Title: Fas Tumor necrosis factor receptor superfamily member 6, Mus musculus [P25446]

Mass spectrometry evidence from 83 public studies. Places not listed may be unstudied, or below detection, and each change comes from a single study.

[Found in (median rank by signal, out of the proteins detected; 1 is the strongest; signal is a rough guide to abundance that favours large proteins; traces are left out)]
  T-cell blasts | no. 1200 of 4100 (1 study)
  podocytes | no. 1600 of 7400 (1 study)
  glomerular endothelial cells | no. 1700 of 4000 (1 study)
  hepatocytes | no. 2300 of 5300 (2 studies, 1400 to 3300)
  liver-recruited macrophages | no. 2200 of 4600 (1 study)
  gonadal white adipocytes | no. 3000 of 7600 (1 study)
  kidney glomerulus | no. 3200 of 8800 (1 study)
  lung neutrophils | no. 2300 of 4200 (1 study)
  lung | no. 3000 of 6500 (10 studies, middle half 2400 to 4000)
  brain endothelial cells | no. 2200 of 3100 (1 study)
  brown adipose tissue | no. 3200 of 6600 (2 studies, 2500 to 3900)
  liver sinusoidal endothelial cells | no. 3200 of 6500 (1 study)
  embryonic fibroblasts | no. 3300 of 6500 (4 studies, 1100 to 6000)
  epididymal white adipose tissue | no. 3200 of 6200 (3 studies, 3000 to 3400)
  thoracic aorta | no. 3700 of 7900 (1 study)
  glomerulus | no. 3400 of 6300 (3 studies, 2800 to 3400)
  Th17 cells | no. 3400 of 6000 (1 study)
  gonadal adipose tissue | no. 3500 of 6400 (1 study)
  glomeruli | no. 4300 of 9700 (1 study)
  visceral adipose tissue | no. 4100 of 8700 (1 study)
  liver | no. 3600 of 6400 (16 studies, middle half 2800 to 4100)
  subcutaneous adipose tissue | no. 4300 of 8700 (1 study)
  subcutaneous white adipose tissue | no. 4000 of 7100 (2 studies, 3800 to 4100)
  B cells | no. 4100 of 7500 (1 study)
  peritoneal macrophages | no. 4300 of 6800 (1 study)
  thymus | no. 3900 of 5700 (2 studies, 2400 to 5500)
  hepatoma cells | no. 4900 of 8600 (1 study)
  ML-1 cells | no. 4500 of 7000 (1 study)
  hippocampus | no. 4500 of 6800 (1 study)
  lung fibroblasts | no. 4700 of 7100 (1 study)
  intestine | no. 5400 of 8000 (1 study)
  spinal cord macrophages | no. 5600 of 8400 (1 study)
  kidney | no. 7100 of 11000 (1 study)

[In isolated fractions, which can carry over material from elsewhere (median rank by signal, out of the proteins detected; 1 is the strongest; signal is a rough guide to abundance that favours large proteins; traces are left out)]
  8661 pancreatic cancer cells, culture medium | no. 300 of 2600 (1 study)
  9091 pancreatic cancer cells, culture medium | no. 360 of 2700 (1 study)
  T-cell blasts, exosomes | no. 690 of 3100 (1 study)
  induced regulatory T cells, cell surface | no. 670 of 2400 (1 study)
  T-cell blasts, T-cell immunological synaptosomes | no. 820 of 3300 (1 study)
  brain microvessels, microvascular fragments | no. 2000 of 9100 (1 study)

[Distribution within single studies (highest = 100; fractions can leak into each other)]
  glomerular endothelial cells 100
  fractions of 4T1 cells: 2800 g pellet 100, large extracellular vesicles 76, blebbisomes 56, small extracellular vesicles 44, down to motile vesicles 16

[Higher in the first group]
  Myc knockout vs control — splenic follicular B cells from mice, sorted and activated in culture with anti-IgM and IL-4 for 24 h — 7.8-fold (n=3)
  anti-CD40 + IL-4 (40 h) vs naive — B cells purified from lymph nodes of adult C57BL/6 mice — quantified only in CD40 + IL-4 (n=3)
  Compound 27 Elovl1 inhibitor (5 days) vs vehicle — cytoplasmic fraction of bone marrow cells from INR leukemic mice co-cultured with bone marrow endothelial cells — 2.7-fold (n=3)
  Compound 27 Elovl1 inhibitor (7 days) vs vehicle — membrane fraction of bone marrow cells from INR leukemic mice co-cultured with bone marrow endothelial cells — 1.8-fold (n=3)
  LPS (10 ng/ml, 24 h) vs untreated — bone marrow-derived macrophages differentiated in vitro with M-CSF from C57BL/6J mice — 2.1-fold (n=4)
  wild-type C. rodentium-attached cells (6 dpi) vs uninfected — EpCAM+ colonic epithelial cells sorted from distal colon of C57BL/6 mice — 1.6-fold (n=3)
  CRM12 C. rodentium-attached cells (6 dpi) vs uninfected — EpCAM+ colonic epithelial cells sorted from distal colon of C57BL/6 mice — 1.4-fold (n=3)
  CYLD-deficient vs wild-type, day 4 of reprogramming — mouse embryonic fibroblasts and early iPSC colonies during reprogramming with Yamanaka factors — quantified only in KO day 4 (n=3)
  LPS (24 h) vs untreated, in wild type cells — immortalized adult-derived mouse microglial (IMG) cells — 4.7-fold (n=3)
  LPS (24 h) vs untreated, in Kdm5b knockout cells — immortalized adult-derived mouse microglial (IMG) cells — 3.5-fold (n=3)
  wild-type Citrobacter rodentium infection vs uninfected — intestinal epithelial cells isolated from the colon of mice — 1.6-fold (n=2)
  high-fat diet, L-NAME and chronic hypoxia vs standard chow diet — left ventricle of adult mice — 1.5-fold (n=5)
  advanced NASH (fibrotic) vs normal — liver of mice — 1.6-fold (n=8)
  C26 tumour-bearing cachexia vs PBS control, both vehicle-treated — liver of adult male CD2F1 mice — 2-fold (n=4)
  LPS (100 ng/ml, 24 h) vs untrained — macrophages differentiated in culture from mouse Hoxb8 progenitors with M-CSF — 5.4-fold (n=4)
  poly(I:C) (10 µg/ml, 24 h) vs untrained — macrophages differentiated in culture from mouse Hoxb8 progenitors with M-CSF — 6.1-fold (n=4)
  IL-4 vs untreated — cultured primary mouse mast cells — 2-fold (n=4)
  IgE and IL-4 vs untreated — cultured primary mouse mast cells — 3.5-fold (n=4)
  day 21 vs day 7 of osteogenic differentiation — matrix vesicles isolated from extracellular matrix of MC3T3-E1 mouse osteoblast cultures — 3.5-fold (n=3)
  4 weeks vs 1 week of age — spleen of C57BL/6J mice — quantified only in 4 weeks (n=10)
  8 weeks vs 4 weeks of age — spleen of C57BL/6J mice — 1.8-fold (n=10)
  pathogenic Th2 (TSLP + anti-GITR) vs classical Th2 polarisation, in HDAC1 knockout cells — in vitro polarised CD4+ T cells from spleen and lymph nodes of mice — 2-fold (n=4)
  high-fat diet in low responders vs control diet — visceral white adipose tissue of adult male C57BL/6 mice — quantified only in HFD low responders (n=6)
  IL-1β and IL-23 (psoriatic) vs IL-7 alone (homeostatic) — in vitro-expanded IL-17-producing γδ T cells from mouse lymph nodes — 1.8-fold (n=12)

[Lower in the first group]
  Acly shRNA knockdown vs control — mouse C3H10T1/2 cells — 1.6-fold (n=3)
  late G1 (high phospho-Rb) vs G0/early G1 (low phospho-Rb) — activated OT-1 CD8 T cells expanded in culture from mouse lymph nodes, fixed and sorted by cell cycle phase — 1.8-fold (n=3)
  day 3 vs day 0 of reprogramming, CYLD-deficient — mouse embryonic fibroblasts and early iPSC colonies during reprogramming with Yamanaka factors — 1.9-fold (n=3)
  medium from Atg7 knockout adipocytes vs medium from wild type adipocytes, both on high-fat diet — medium conditioned for 24 h by gonadal white adipose tissue adipocytes from high-fat-diet-fed mice — 3.3-fold (n=4)
  hepatocyte Tsc1 knockout with RagA GTP vs wild type — livers of adult female mice after 24 h fasting — 1.3-fold (n=4)
  IgE, IL-4 and IL-33 vs untreated — cultured primary mouse mast cells — 1.7-fold (n=4)
  low arginine vs normal arginine medium, both with DMSO — mouse MBEC4 brain microvascular endothelial cells — 1.8-fold (n=3)
  low arginine vs normal arginine medium, both with GCN2iB — mouse MBEC4 brain microvascular endothelial cells — 1.6-fold (n=3)
  24 h 2D culture of primary hepatocytes vs whole liver — primary hepatocytes isolated from liver of adult male C57BL/6NTac mice and 2D-cultured vs liver of adult male C57BL/6NTac mice — 2.1-fold (n=8)
  Psmb7 knockout vs ROSA control knockout, untreated — RAW264.7-Dox-Cas9 mouse macrophage cells with Cas9 induced by doxycycline — 12-fold (n=3)

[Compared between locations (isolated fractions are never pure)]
  MoVes vs large EVs — extracellular vesicles from mouse 4T1 breast cancer cells — 4.7-fold lower (n=3)
  liver vs brain — Mus musculus — 3.7-fold higher (n=2)
  lung vs liver, ZT7 — Mus musculus nuclear extract — 3-fold higher (n=3)
  mesangial cells vs endothelial cells — Mus musculus — quantified only in endothelial (n=5)
  podocytes vs endothelial cells — Mus musculus — quantified only in endothelial (n=5)
  TIS vs parental cell lysate — Mus musculus T-cell blasts — 2.1-fold higher (n=3)
  exosomes vs parental cell lysate — Mus musculus T-cell blasts — 3.9-fold higher (n=3)
  TIS vs parental cell lysate — Mus musculus T-cell blasts — 2-fold higher (n=3)

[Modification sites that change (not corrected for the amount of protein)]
  S207 phosphorylation (P25446): insulin (100 nM, 10 min) vs no insulin, in MPQ-treated cells — mouse 3T3-L1 adipocytes differentiated in culture — 7.7-fold higher (n=4)
  S207 phosphorylation (P25446): JAK2 V617F vs wild-type JAK2, both untreated — mouse Ba/F3 pro-B cells expressing JAK2 — quantified only in V617F untreated (n=4)
  S220 phosphorylation (P25446): TNF vs untreated, both insulin-stimulated — mouse 3T3-L1 adipocytes differentiated in culture — 3.2-fold higher (n=4)
  S220 phosphorylation (P25446): 32 °C vs 37 °C, both in 350 mOsm/l medium — quiescent primary lung fibroblasts from mice, grown to confluence in culture — 1.6-fold higher (n=2)
  S222 phosphorylation (P25446): TNF vs untreated, both insulin-stimulated — mouse 3T3-L1 adipocytes differentiated in culture — 2.3-fold higher (n=4)
  S258 phosphorylation (P25446): HBSS starvation (1 h) vs fed DMEM, in ULK1-re-expressing cells — ULK1/ULK2 double knockout mouse embryonic fibroblasts — 1.5-fold higher (n=5)
  S258 phosphorylation (P25446): human ULK1 re-expression vs vector control, both starved in HBSS — ULK1/ULK2 double knockout mouse embryonic fibroblasts — 9.1-fold higher (n=5)
  S313 phosphorylation (P25446): TNF vs untreated, both unstimulated — mouse 3T3-L1 adipocytes differentiated in culture — 3.1-fold higher (n=4)
  T211 phosphorylation (P25446): TNF vs untreated, both insulin-stimulated — mouse 3T3-L1 adipocytes differentiated in culture — 4.9-fold higher (n=4)